# Felis catus A0A2I2U5M6 (Ig-like domain-containing protein)

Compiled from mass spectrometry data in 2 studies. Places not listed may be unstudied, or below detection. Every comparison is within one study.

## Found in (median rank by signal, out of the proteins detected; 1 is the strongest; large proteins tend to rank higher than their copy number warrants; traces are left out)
  connective tissue [no. 77 of 1800 (1 study)]
  urine [no. 140 of 200 (1 study)]
  skeletal muscle [no. 670 of 2100 (1 study)]